# Prostaglandin-H2 D-isomerase (PTGDS), Macaca mulatta

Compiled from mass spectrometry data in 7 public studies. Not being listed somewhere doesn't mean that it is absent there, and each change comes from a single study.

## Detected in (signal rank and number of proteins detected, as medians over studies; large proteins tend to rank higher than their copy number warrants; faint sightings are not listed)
* cerebrospinal fluid | rank 3 of 750 (1 study)
* seminal plasma | rank 11 of 1600 (1 study)
* aqueous humor | rank 4 of 170 (1 study)
* dorsolateral prefrontal cortex | rank 340 of 1100 (1 study)
* fallopian tube | rank 930 of 6400 (1 study)
* hypothalamus | rank 910 of 6100 (1 study)
* entorhinal cortex | rank 450 of 1300 (1 study)
* primary visual cortex | rank 470 of 1200 (1 study)
* aortic arch | rank 980 of 4800 (1 study)
* hippocampus | rank 1200 of 5800 (1 study)
* superior temporal gyrus | rank 1200 of 6000 (1 study)
* carotid artery | rank 1100 of 4500 (1 study)
* supramarginal gyrus | rank 1300 of 6200 (1 study)
* ovary | rank 1100 of 4400 (1 study)
* skin of back | rank 1300 of 5300 (1 study)
* frontal pole | rank 1400 of 6000 (1 study)
* kidney | rank 1500 of 5900 (1 study)
* femoral artery | rank 1300 of 3500 (1 study)
* facial skin | rank 1400 of 3400 (1 study)
* femoral vein | rank 1400 of 3300 (1 study)
* lung | rank 2000 of 6200 (1 study)
* adrenal gland | rank 3200 of 7100 (1 study)
* uterus | rank 2700 of 4800 (1 study)
* stomach | rank 4500 of 6600 (1 study)

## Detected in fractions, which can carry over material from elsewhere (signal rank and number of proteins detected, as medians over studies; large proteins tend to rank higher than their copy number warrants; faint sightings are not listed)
* amniotic fluid, depleted of abundant proteins | rank 93 of 1300 (1 study)
* prefrontal cortex, heat-stable fraction | rank 160 of 1200 (1 study)

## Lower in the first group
* aqueous humor of rhesus macaques with porcine corneal xenografts; rejection ongoing vs surviving non-rejected graft: 6× (n=5)
* aqueous humor of rhesus macaques with porcine corneal xenografts; graft rejection vs surviving non-rejected graft: 13× (n=5)